== Caenorhabditis elegans sec-16A.1 (Protein transport protein sec-16A.1) ==

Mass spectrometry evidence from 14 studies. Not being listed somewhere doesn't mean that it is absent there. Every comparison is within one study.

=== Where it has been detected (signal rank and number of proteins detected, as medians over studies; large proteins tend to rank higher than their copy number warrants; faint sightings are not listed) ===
* young adult; rank 2200 of 5200 (2 studies, 1800 to 2600)
* L4 larva; rank 2400 of 6000 (1 study)
* whole organism; rank 2200 of 4900 (2 studies, 1300 to 3200)
* whole animal; rank 2400 of 5000 (3 studies, 2400 to 2800)
* larva; rank 2100 of 3300 (1 study)
* whole body; rank 2900 of 5200 (3 studies, 2500 to 3000)

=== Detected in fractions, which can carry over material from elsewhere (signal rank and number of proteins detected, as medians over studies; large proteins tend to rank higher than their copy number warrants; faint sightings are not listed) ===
* whole animal, polysomes; rank 560 of 2900 (1 study)

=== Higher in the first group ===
* whole adult Caenorhabditis elegans worms fed E. coli HT115; tif-1A RNAi vs control RNAi at adult day 12: 1.9-fold (n=5)

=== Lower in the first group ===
* whole adult Caenorhabditis elegans worms fed E. coli HT115; adult day 12 vs adult day 2, both control RNAi: 2.2-fold (n=5)

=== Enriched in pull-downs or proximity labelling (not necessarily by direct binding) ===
* TurboID proximity-labelling pull-downs from adult Caenorhabditis elegans; TurboID::NPP-14 pull-down vs TurboID::PIE-1 3'UTR control: 2.1-fold (n=3)